Bacillus subtilis tagT Polyisoprenyl-teichoic acid--peptidoglycan teichoic acid transferase TagT [Q7WY78]

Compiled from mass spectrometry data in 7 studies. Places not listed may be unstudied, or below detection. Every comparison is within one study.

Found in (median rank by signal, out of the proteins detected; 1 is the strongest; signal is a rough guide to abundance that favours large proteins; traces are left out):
- cultured cells — rank 610 of 1700 (6 studies, 370 to 800)

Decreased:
- Bacillus subtilis PY79 cells with clean deletion of rsbRA-rsbS and all other stressosome components; 3% ethanol (60 min) vs untreated, in stressosome deletion strain: 1.7× (n=3)
- Bacillus subtilis cultures grown in LB medium at 37 °C; 60 min at 54 °C vs before heat shock, ymcA deletion: 3.5× (n=3)
- Bacillus subtilis 168 cells grown in LB; transition phase vs late exponential phase, wild type: 2× (n=4)
- Bacillus subtilis 168 cells grown in LB; transition phase vs late exponential phase, ymcA deletion: 2.4× (n=4)
- Bacillus subtilis 168 cells grown in LB; transition phase vs late exponential phase, (p)ppGpp0 mutant: 2.2× (n=4)
- Bacillus subtilis 168 cells grown in LB; transition phase vs late exponential phase, (p)ppGpp0 ymcA double mutant: 1.9× (n=4)
- pellicle biofilm of Bacillus subtilis NCIB 3610; 32 h vs 8 h of biofilm growth: 1.7× (n=3)